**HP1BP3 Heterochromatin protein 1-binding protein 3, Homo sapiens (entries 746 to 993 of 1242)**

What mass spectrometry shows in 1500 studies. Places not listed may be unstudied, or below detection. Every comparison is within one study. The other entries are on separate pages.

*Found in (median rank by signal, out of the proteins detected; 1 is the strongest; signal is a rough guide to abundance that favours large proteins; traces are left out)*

  aortic valve — rank 1300 of 3800 (1 study)
  Huh-7 Lunet cells — rank 1100 of 2700 (1 study)
  pancreatic ductal adenocarcinoma xenograft (Homo sapiens with Mus musculus) — rank 1200 of 2800 (1 study)
  SW48 cells — rank 1300 of 3400 (1 study)
  HSC-6 cells — rank 1300 of 3200 (1 study)
  MUTZ-3 cells — rank 1400 of 4200 (1 study)
  HBEC3-KT cells — rank 1500 of 4600 (1 study)
  pancreatic cancer cell lines — rank 1300 of 3500 (1 study)
  Huh1 cells — rank 1700 of 5900 (2 studies)
  GSC456 glioblastoma stem cells — rank 1900 of 7000 (1 study)
  temporal artery — rank 1500 of 4200 (1 study)
  SCC-25 cells — rank 1300 of 3300 (1 study)
  SW480 and SW620 cells — rank 1400 of 3700 (1 study)
  MKN cells — rank 1100 of 2200 (1 study)
  temporal lobe — rank 1400 of 3800 (1 study)
  NCI-H1650 cells — rank 1300 of 3300 (1 study)
  NLF cells — rank 1400 of 3600 (1 study)
  hematopoietic stem cells — rank 1400 of 3500 (1 study)
  trophectoderm-like cells — rank 2200 of 8600 (1 study)
  entorhinal cortex — rank 1600 of 4800 (1 study)
  SGBS preadipocytes — rank 1200 of 2600 (1 study)
  left ventricle myocardium — rank 1300 of 2800 (1 study)
  Huh7 cells (Homo sapiens with Poliovirus) — rank 1000 of 1800 (1 study)
  OE33 cells — rank 1600 of 4600 (2 studies, 1400 to 1800)
  iPSC-derived skeletal muscle cells — rank 810 of 1200 (1 study)
  HCA2 fibroblasts — rank 1100 of 2000 (1 study)
  induced pluripotent stem cells — rank 2100 of 7700 (15 studies, middle half 1400 to 2500)
  epithelial cells — rank 1300 of 2900 (1 study)
  intervertebral disc — rank 900 of 1400 (1 study)
  ACH-3P cells — rank 1200 of 2600 (1 study)
  bronchoalveolar lavage fluid — rank 1400 of 3300 (2 studies, 1100 to 1700)
  UPMM2 cells — rank 1300 of 3000 (1 study)
  786-O cells — rank 1100 of 2200 (1 study)
  UMRC-2 cells — rank 1200 of 2400 (1 study)
  drain fluid — rank 960 of 1500 (1 study)
  tear fluid — rank 1300 of 2900 (2 studies, 1100 to 1600)
  A-498 cells — rank 1800 of 5300 (2 studies, 1800 to 1900)
  HK-2 cells — rank 1700 of 4600 (2 studies, 1400 to 2100)
  motor cortex — rank 1400 of 3000 (1 study)
  ACHN cells — rank 1500 of 3400 (1 study)
  jejunal mucosa — rank 2000 of 6400 (1 study)
  uterine fluid — rank 1300 of 2400 (1 study)
  HGEK-16 gingival keratinocytes (Homo sapiens with Aggregatibacter aphrophilus with Aggregatibacter actinomycetemcomitans) — rank 1500 of 3300 (1 study)
  monocyte-derived mature dendritic cells (Homo sapiens with Human alphaherpesvirus 2) — rank 1600 of 3900 (1 study)
  blood — rank 1500 of 3400 (1 study)
  mature monocyte-derived dendritic cells — rank 1600 of 3800 (1 study)
  mural thrombus — rank 1100 of 1700 (1 study)
  ECRF24 cells — rank 1500 of 3300 (1 study)
  HGEK-16 gingival keratinocytes — rank 1500 of 3100 (1 study)
  HGEK-16 gingival keratinocytes (Homo sapiens with Aggregatibacter aphrophilus) — rank 1500 of 3300 (1 study)
  HGEK-16 gingival keratinocytes (Homo sapiens with Aggregatibacter actinomycetemcomitans) — rank 1500 of 3300 (1 study)
  Huh7 xenograft tumor (Homo sapiens with Mus musculus) — rank 1800 of 4400 (1 study)
  alveolar type 2 epithelial cells — rank 1400 of 2600 (1 study)
  cultured breast cell line — rank 2200 of 6900 (1 study)
  N/TERT keratinocytes — rank 1900 of 4700 (1 study)
  sputum — rank 1300 of 2200 (2 studies, 1100 to 1400)
  bronchial epithelial cells (Homo sapiens with Severe acute respiratory syndrome-related coronavirus) — rank 2000 of 5400 (1 study)
  iPS cells — rank 1700 of 3800 (4 studies, 1500 to 2000)
  dental plaque (microbial community with Homo sapiens) — rank 1400 of 2500 (1 study)
  monocyte-derived mature dendritic cells — rank 1800 of 3900 (1 study)
  triple-negative breast cancer cells — rank 1400 of 2300 (1 study)
  92-1 cells — rank 1500 of 2900 (1 study)
  Caki-2 cells — rank 1600 of 3300 (1 study)
  bronchial epithelial cells (Homo sapiens with Severe acute respiratory syndrome coronavirus 2) — rank 2100 of 5400 (1 study)
  SK-MEL-147 cells — rank 2500 of 8000 (1 study)
  mature monocyte-derived dendritic cells (Homo sapiens with human herpesvirus 2) — rank 1800 of 3800 (1 study)
  mammary epithelial and breast cancer cell lines — rank 1900 of 4300 (1 study)
  bone marrow mesenchymal progenitor cells — rank 1700 of 3500 (1 study)
  H1944 cells — rank 1500 of 2700 (1 study)
  WPMY-1 cells — rank 1600 of 3100 (1 study)
  neural stem cell spheroids — rank 1500 of 2600 (1 study)
  NCH82 cells — rank 1500 of 2600 (1 study)
  Caki-1 cells — rank 1400 of 2200 (3 studies, 850 to 1400)
  2102Ep cells — rank 1700 of 3200 (1 study)
  H1688 cells — rank 1400 of 2200 (1 study)
  circulating osteoprogenitor cells — rank 1600 of 2900 (1 study)
  tumor interstitial fluid — rank 1400 of 2200 (1 study)
  CHP-212 cells — rank 1300 of 1900 (1 study)
  hTERT-BJ-5ta fibroblasts — rank 1500 of 2300 (1 study)
  SW1710 cells — rank 1500 of 2500 (1 study)
  imBMEP-A cells — rank 1800 of 3500 (1 study)
  monocyte-derived mature dendritic cells (Homo sapiens with Human alphaherpesvirus 1) — rank 2000 of 3900 (1 study)
  Mast97 cells — rank 3000 of 8700 (1 study)
  PANC-1 and stellate cell co-culture — rank 1500 of 2200 (1 study)
  mature monocyte-derived dendritic cells (Homo sapiens with human herpesvirus 1) — rank 2000 of 3800 (1 study)
  Hs 766T cells — rank 1700 of 2700 (1 study)
  H1975 cells — rank 1800 of 3000 (1 study)
  jejunal enteroids — rank 2700 of 6700 (1 study)
  trophoblast stem cells — rank 2400 of 5200 (2 studies, 2300 to 2500)
  BeWo b30 cells — rank 2100 of 4000 (1 study)
  LNCaP cells — rank 2700 of 6100 (6 studies, 1100 to 4000)
  hepatocyte spheroids — rank 1900 of 3200 (3 studies, 1300 to 1900)
  IMR-32 cells — rank 1900 of 3200 (1 study)
  iPSC-derived cardiomyocyte differentiation culture — rank 2600 of 4400 (1 study)
  A431/CCKBR cells — rank 2400 of 3500 (1 study)
  LNCaP AI cells — rank 3400 of 6700 (1 study)
  NCI-H292 cells — rank 3400 of 6000 (1 study)
  EBC-1 cells — rank 3700 of 7100 (1 study)
  sperm — rank 3500 of 6300 (2 studies, 2500 to 4600)
  cultured adipocytes — rank 3500 of 6000 (1 study)
  SCaBER cells — rank 3500 of 5400 (1 study)

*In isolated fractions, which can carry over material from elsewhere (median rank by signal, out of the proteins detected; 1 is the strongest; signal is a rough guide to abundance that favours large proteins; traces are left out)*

  foreskin fibroblasts, nucleus — rank 64 of 4500 (1 study)
  PLB-985 cells, extracellular vesicles (Homo sapiens with Aspergillus fumigatus) — rank 39 of 1500 (1 study)
  RPE1 cells, DNA-protein cross-links — rank 51 of 2200 (1 study)
  PLB-985 cells, extracellular vesicles — rank 48 of 1500 (1 study)
  coronary artery endothelial cells, nucleus — rank 46 of 1200 (1 study)
  fetal cortex cerebroids, soluble ECM fraction — rank 72 of 2800 (1 study)
  SU-DHL-5 cells, chromatin — rank 87 of 3400 (1 study)
  engineered vascular tissue, ECM-enriched extract (guanidine) — rank 130 of 7800 (1 study)
  podocytes, integrin adhesion complexes — rank 27 of 320 (1 study)
  metastatic melanoma tissue, extracellular vesicles — rank 140 of 6000 (1 study)
  RPE1 cells, chromatin — rank 130 of 4600 (1 study)
  kidney tubulointerstitium, extracellular matrix-enriched fraction — rank 85 of 1500 (1 study)
  KBM-7 cells, chromatin — rank 120 of 3200 (1 study)
  HEK293 cells, polysome fractions 11-20 — rank 130 of 2300 (1 study)
  HCT116 cells, nucleoli — rank 85 of 970 (1 study)
  U-87 MG cells, histones — rank 52 of 320 (1 study)
  fibroblasts, nucleus — rank 240 of 6600 (1 study)
  fibroblasts, nucleus (Homo sapiens with Murine respirovirus) — rank 260 of 6600 (1 study)
  HEK293T cells, microsomes — rank 260 of 6400 (1 study)
  cerebral cortex, microvessels — rank 260 of 6100 (1 study)
  fetal cortex cerebroids, cellular CHAPS-soluble fraction — rank 170 of 2700 (1 study)
  MCF7 cells, nucleus — rank 100 of 980 (1 study)
  HEK293 cells, polysome fractions 9-10 — rank 180 of 2900 (1 study)
  lung fibroblasts, extracellular matrix — rank 99 of 850 (1 study)
  HAP1 cells, nucleus — rank 170 of 2400 (1 study)
  BEAS-2B cells, nucleus — rank 210 of 3600 (1 study)
  glioblastoma cells, mitochondria-associated membranes — rank 320 of 7500 (1 study)
  Huh7 cells, polysomes (Homo sapiens with Poliovirus) — rank 120 of 990 (1 study)
  Huh7 cells, nucleus — rank 240 of 4200 (1 study)
  kidney organoids, extracellular matrix — rank 220 of 3500 (1 study)
  MDA-MB-231 cells, nucleus — rank 260 of 4600 (1 study)
  HEK293 cells, nucleus — rank 140 of 1200 (1 study)
  Huh7 cells, polysomes — rank 130 of 990 (1 study)
  engineered vascular tissue, soluble extract — rank 390 of 8100 (1 study)
  HL-60 cells, nucleus — rank 170 of 1600 (2 studies, 43 to 300)
  RPE-1 cells, cell-derived extracellular matrix — rank 160 of 1200 (1 study)
  Huh7 cells, polysomes (Homo sapiens with Zika virus) — rank 140 of 960 (1 study)
  U2OS cells, chromatin — rank 290 of 3600 (2 studies, 64 to 510)
  glomerulus, extracellular matrix-enriched fraction — rank 160 of 1100 (1 study)
  UL3 cells, acid-soluble proteins — rank 89 of 340 (1 study)
  HEK293F cells, nucleus — rank 350 of 5100 (1 study)
  MM.1S cells, cell surface — rank 260 of 2900 (1 study)
  Huh7 cells, polysomes (Homo sapiens with Dengue virus) — rank 150 of 880 (1 study)
  RL95-2 cells, extracellular vesicles — rank 190 of 1400 (1 study)
  pancreatic cancer cell lines, nucleus — rank 260 of 2800 (1 study)
  BEL-1 cells, cell surface — rank 250 of 2300 (1 study)
  REH cells, nucleus — rank 200 of 1400 (1 study)
  dermal fibroblasts, extracellular matrix — rank 200 of 1400 (1 study)
  iPSC-derived cardiac fibroblast matrix, decellularized extracellular matrix — rank 410 of 5700 (1 study)
  REH cells, cell surface — rank 260 of 2300 (1 study)
  HEK293 cells, chromatin — rank 370 of 4500 (1 study)
  SUP-B15 cells, cell surface — rank 270 of 2300 (1 study)
  SEM cells, cell surface — rank 270 of 2400 (1 study)
  HCT116 cells, nucleus — rank 310 of 3100 (4 studies, 78 to 400)
  Caco-2 cells, membranes — rank 290 of 2600 (1 study)
  TOM-1 cells, cell surface — rank 280 of 2300 (1 study)
  KOPN-8 cells, cell surface — rank 270 of 2100 (1 study)
  MIA PaCa-2 cells, membranes — rank 280 of 2300 (1 study)
  PNT2 cells, membranes — rank 320 of 3000 (1 study)
  fetal cortex cerebroids, insoluble extracellular matrix fraction — rank 300 of 2500 (1 study)
  placenta, extracellular matrix — rank 200 of 1100 (1 study)
  RPMI 8226 cells, cell surface — rank 340 of 2900 (2 studies, 280 to 400)
  brain microvessels, microvessels — rank 250 of 1600 (1 study)
  angular gyrus, sarkosyl-insoluble fraction — rank 550 of 7500 (1 study)
  kidney organoids, cellular fraction — rank 430 of 4100 (1 study)
  angular gyrus, Sarkosyl-soluble fraction — rank 420 of 4000 (1 study)
  SK-BR-3 cells, membranes — rank 360 of 2500 (1 study)
  BV-173 cells, cell surface — rank 370 of 2500 (1 study)
  myeloma plasma cells, cell surface — rank 330 of 2000 (1 study)
  HEK293 cells, Sarkosyl-soluble fraction — rank 430 of 3300 (1 study)
  AMO-1 cells, cell surface — rank 380 of 2600 (3 studies, 230 to 650)
  iPSC-derived cortical neurons, insoluble fraction — rank 430 of 3200 (1 study)
  circulating angiogenic cells, culture medium — rank 250 of 1100 (1 study)
  IMR-90 cells, insoluble fraction — rank 670 of 7300 (1 study)
  NCI-H358 tumoroids, extracellular matrix extract — rank 410 of 2500 (1 study)
  primary NK cells, extracellular vesicles — rank 340 of 1700 (1 study)
  H1299 cells, nuclear inclusions — rank 470 of 3300 (1 study)
  U2OS cells, nucleus — rank 430 of 2300 (2 studies, 410 to 460)
  retinal pigment epithelium, mitochondria-enriched fraction — rank 580 of 4100 (1 study)
  rhabdomyosarcoma cells, membranes — rank 610 of 4500 (1 study)
  RS4;11 cells, cell surface — rank 470 of 2600 (1 study)
  A549 cells, nucleus — rank 360 of 1500 (1 study)
  HCT116 cells, cytoplasm — rank 530 of 3200 (1 study)
  BLaER1 cells, chromatin — rank 660 of 4800 (1 study)
  iPSC-derived motor neurons, synaptosomes — rank 570 of 3300 (1 study)
  liver, low-speed pellet — rank 590 of 3600 (1 study)
  EBV B lymphoblastoid cells, cell surface — rank 520 of 2700 (1 study)
  vascular smooth muscle cells, extracellular vesicles — rank 620 of 3900 (1 study)
  myoblasts, membranes — rank 560 of 3000 (1 study)
  skin, cellular extract — rank 400 of 1500 (1 study)
  ARH-77 cells, cell surface — rank 530 of 2500 (1 study)
  cerebral cortex, synaptoneurosomes — rank 790 of 5400 (1 study)
  HEK293T cells, extracellular vesicles — rank 700 of 4200 (1 study)
  MDS-L cells, nucleus — rank 530 of 2400 (1 study)
  lung, insoluble fraction — rank 410 of 1400 (1 study)
  HEK293 cells, nucleoplasm — rank 690 of 3700 (2 studies, 280 to 1100)
  HCT116 cells, membranes — rank 640 of 3100 (2 studies, 380 to 900)
  MCF7 cells, membrane and organelle fraction — rank 500 of 1800 (1 study)
  naive pluripotent stem cells, chromatin — rank 880 of 5600 (1 study)
  HBEC34-KT cells, culture medium — rank 870 of 5000 (1 study)
  HCT116 cells, extracellular vesicles — rank 530 of 1800 (1 study)
  KG-1a cells, SMA-resistant membranes — rank 650 of 2700 (1 study)
  L363 cells, cell surface — rank 690 of 3000 (1 study)
  SK-N-AS cells, plasma membrane — rank 850 of 4400 (1 study)
  LoVo cells, extracellular vesicles — rank 570 of 2000 (1 study)
  Jurkat cells, extracellular vesicles — rank 720 of 3100 (2 studies, 130 to 1300)
  brain microvascular endothelial cells, extracellular vesicles — rank 620 of 2200 (2 studies, 460 to 770)
  retina, lysis buffer extract — rank 910 of 4400 (1 study)
  NCI-H358 cells in decellularized lung scaffold, extracellular matrix extract (Homo sapiens with Rattus norvegicus) — rank 740 of 3000 (1 study)
  SH-SY5Y cells, cell surface — rank 680 of 2300 (1 study)
  U2OS cells, microtubule-enriched residue — rank 810 of 2800 (1 study)
  HCT116 cells, mitochondria — rank 800 of 2700 (1 study)
  pancreatic cancer cell lines, cell surface — rank 920 of 3600 (1 study)
  LAPC-4 cells, extracellular vesicles — rank 1200 of 5600 (1 study)
  retina, RIPA buffer extract — rank 1300 of 4600 (1 study)
  NGP cells, plasma membrane — rank 1600 of 5500 (1 study)
  fibroblasts, organelles — rank 1900 of 6700 (1 study)

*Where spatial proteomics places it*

  nucleus — NCI-H1975 cells, NCI-H2009 cells, MRC-5 cells, U2OS cells, liver, HEK293 cells, SGBS adipocytes, SGBS preadipocytes, iNeurons, HCT116 cells
  chromatin — U2OS cells, THP-1 cells, CFBE41o- cells, A549 cells

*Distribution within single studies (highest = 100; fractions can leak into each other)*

  HCC70 cells 100, MCF7 cells 64, HCC1187 cells 63, BT-549 cells 53, down to SK-BR-3 cells 40
  MDA-MB-157 cells 100, MCF7 cells 78, SUM149PT cells 77, HCC1143 cells 72, down to BT-20 cells 51
  cortical neurons 100, neural progenitor cells 22, induced pluripotent stem cells 2
  Kupffer cells 100, hepatocytes 23, hepatic stellate cells 21, liver sinusoidal endothelial cells 15
  foreskin fibroblasts 100, embryoid bodies 59, induced pluripotent stem cells 23
  HT-29 cells 100, RKO cells 73, induced pluripotent stem cells 26
  embryoid bodies 100, foreskin fibroblasts 77, embryonic stem cells 38
  foreskin fibroblasts 100, embryoid bodies 77, embryonic stem cells 42
  REH cells cell surface 100, TOM-1 cells cell surface 91, SUP-B15 cells cell surface 88, BEL-1 cells cell surface 81, down to EBV B lymphoblastoid cells cell surface 40
  SET-2 cells 100, Kasumi-1 cells 83, KG-1a cells 68, THP-1 cells 67, down to MM6 cells 23
  RPMI-7951 cells 100, G-361 cells 94, SK-MEL-3 cells 84, A375 cells 80, down to SH-4 cells 36
  COG-LL-355h cells 100, ALL-PO cells 99, COG-LL-394h cells 97, RPMI-8402 cells 90, down to TANOUE cells 42
  TT cells 100, COR-L24 cells 55, SU.86.86 cells 44, KYSE-270 cells 44
  foreskin fibroblasts 100, 2102Ep cells 31, embryonic stem cells 19
  cerebral cortex 100, striatum 82, cerebellar white matter 60, cerebellar cortex 59, down to subplate 34
  NUGC cells 100, HFE cells 82, MKN cells 50
  iPSC-derived endothelial cells 100, HUVEC 43, induced pluripotent stem cells 39
  fractions of trophectoderm stem cells: nanovesicles 100, whole 80
  Jurkat cells 100, SK-N-AS cells 59, CAL-33 cells 48, HEK293T cells 28
  stromal vascular fraction 100, white adipose tissue 27, adipocytes 13
  HCT116 cells 100, RPE1 cells 72, U2OS cells 59, HEK293T cells 30
  SNU-387 cells 100, Huh7 cells 50, HLF cells 47, HLE cells 46, down to HuH-1 cells 18
  MIA PaCa-2 cells 100, AsPC-1 cells 65, PANC-1 cells 64, HPAC cells 51, down to Panc 10.05 cells 43
  Jurkat cells 100, GAMG cells 75, A549 cells 66, HEK293 cells 38, down to LNCaP cells 11
  SNU-387 cells 100, PH5CM-LTb1 cells 52, Huh7 cells 50, PH5CH-LTm cells 46, down to HuH-1 cells 18
  GIN8 cells 100, astrocytes 73, GIN28 cells 63, GIN31 cells 39
  pancreatic stellate cells 100, PANC-1 cells 49, PANC-1 and stellate cell co-culture 45
  pancreatic stellate cells 100, PANC-1 cells 46, PANC-1 and stellate cell co-culture 40